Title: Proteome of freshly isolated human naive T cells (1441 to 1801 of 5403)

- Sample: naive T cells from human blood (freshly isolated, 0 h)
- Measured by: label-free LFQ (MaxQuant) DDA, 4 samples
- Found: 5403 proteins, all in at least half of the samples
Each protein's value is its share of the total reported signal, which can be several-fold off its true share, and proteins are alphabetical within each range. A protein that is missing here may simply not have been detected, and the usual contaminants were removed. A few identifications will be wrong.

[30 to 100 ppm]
- ABI1
- ACAD9
- ACAP2
- ACO1
- ACOT2
- ACSF3
- ACTR1B
- ADNP
- ADSS2
- AHCYL1
- AIMP2
- ALDH18A1
- ALDH5A1
- ALOX5AP
- AMBP
- ANK3
- APOH
- APPL1
- AQR
- ARF6
- ARHGEF7
- ARID1A
- ARIH1
- ARRB1
- ASH2L
- ATAD3A
- ATL3
- ATP1B3
- ATP5IF1
- B4DLN1, Mitochondrial dicarboxylate carrier
- BABAM2
- BCKDHA
- BCR
- BDH1
- BLVRA
- BLVRB
- BUD31
- C7
- CAPRIN1
- CARMIL2
- CBL
- CBR3
- CD47
- CD48
- CD59
- CDC73
- CFB
- CFH
- CHD3
- CHMP4A
- CHTOP
- CIAPIN1
- CIRBP
- CLCC1
- CLINT1
- CLTB
- CNPY2
- COPS3
- COPS5
- COPS7B
- COX6C
- CPSF3
- CPSF7
- CREB1
- CSNK2A2
- CSTF1
- CSTF2T
- CTNNBL1
- CUL2
- CUL5
- CWF19L1
- CYLD
- DARS2
- DCAF13
- DDI2
- DDRGK1
- DDX27
- DDX56
- DENND1C
- DENND2D
- DFFA
- DGUOK
- DHRS7
- DIDO1
- DIMT1
- DNAJC13
- DNMT1
- DOCK9
- DPM1
- DPYD
- DR1
- DRAP1
- DUT
- DYNC1I2
- ECI2
- EEF1E1
- EIF2A
- EIF3J
- EIF4E
- EIF4G2
- ELF1
- EMD
- EMG1
- EPS15
- ERP44
- FABP5
- FAM162A
- FASN
- FBLL1
- FIP1L1
- FOXK1
- FRYL
- FTO
- G3BP2
- GAK
- GALK1
- GATAD2A
- GATAD2B
- GEMIN5
- GET3
- GIT2
- GMPPB
- GMPR2
- GNA13
- GNAI3
- GNL1
- GNL3
- GOLGA3
- GORASP2
- GPSM3
- GRPEL1
- GSDMD
- GSS
- GTF2B
- GTPBP4
- HDAC4
- HDDC2
- HDHD5
- HERC4
- HIBCH
- HINT2
- HYOU1
- IDH3G
- IKBKB
- INPP4A
- IPCEF1
- IRAK4
- ISOC1
- IVD
- JAK1
- KDM2A
- KPNA6
- KRR1
- KYAT3
- LAMP1
- LARP1
- LBP
- LIG3
- LMAN1
- LMNA
- LNPEP
- LPA
- LSM14A
- LYAR
- MAP1S
- MAPK13
- MAPK14
- MAPK3
- MAPRE2
- MCCC1
- MCCC2
- MDC1
- MESD
- MMS19
- MMUT
- MOB3A
- MORC3
- MRTO4
- MTOR
- MTX2
- MYCBP
- MYO9B
- NAA10
- NAA50
- NANS
- NAPRT
- NDRG3
- NDUFA12
- NDUFA7
- NDUFB4
- NDUFS4
- NDUFS5
- NDUFS6
- NDUFS7
- NEK7
- NFATC2
- NFS1
- NHP2
- NIPBL
- NIPSNAP2
- NIT1
- NMT2
- NOP10
- NUCKS1
- NUP107
- NUP62
- NXF1
- OCIAD1
- OGFR
- OPTN
- OSBP
- PACSIN2
- PAPOLA
- PARP10
- PBDC1
- PCIF1
- PCK2
- PCNA
- PDCD5
- PDLIM2
- PDP1
- PDPR
- PFDN6
- PGLYRP2
- PGRMC2
- PHF1
- PHIP
- PHPT1
- PIK3CB
- PITHD1
- PLAA
- PLCB2
- PLRG1
- POLDIP3
- POLR2H
- PON1
- PPCS
- PPIL1
- PPIL3
- PPM1A
- PPM1B
- PPM1F
- PPP3CB
- PPP5C
- PRKCH
- PRKCQ
- PRMT5
- PRP4K
- PRPS2
- PRRC1
- PSMD10
- PSMD9
- PUDP
- PUS1
- RAB1B
- RAB21
- RAB3GAP2
- RAB8A
- RAD23A
- RAP1GDS1
- RBM10
- RBM15
- RBM22
- RFC3
- RIN3
- RPS6KA5
- RRP12
- RRP1B
- RTTN
- RUFY1
- SAP18
- SCLY
- SCP2
- SEC23IP
- SEH1L
- SETD1A
- SF3B4
- SF3B6
- SH3GLB1
- SH3GLB2
- SHMT2
- SIPA1
- SKIC2
- SLC25A20
- SLC25A24
- SLIRP
- SMAP2
- SMARCD2
- SMARCE1
- SNRPB2
- SNRPE
- SNRPGP15/SNRPG
- SNW1
- SNX1
- SNX9
- SOD2
- SPCS2
- SPN
- SRM
- STAT5A
- STIM1
- STK24
- STMN1
- STRBP
- SUMO1
- SUPV3L1
- SYMPK
- TACC3
- TAF2
- TAOK3
- TBC1D15
- TBL3
- TECPR1
- THBS1
- THOC5
- TIMM9
- TMED10
- TMEM43
- TMX3
- TMX4
- TNPO3
- TRADD
- TRAP1
- TRBC2
- TUBA1A
- TXNDC12
- UBA7
- UBAP2L
- UBR1
- UBXN1
- UCHL3
- UCHL5
- UFC1
- UFD1
- UFM1
- UMPS
- UPP1
- UQCRH
- UQCRQ
- USP15
- USP48
- VAT1
- VPS11
- VPS26A
- VPS4A
- VRK1
- VTA1
- WASF2
- WBP11
- WDR3
- WDR43
- XAB2
- XPNPEP1
- XRN1
- YLPM1
- YWHAH
- ZC3H11A
- ZC3H18
- ZC3H4
- ZFR
- ZRANB2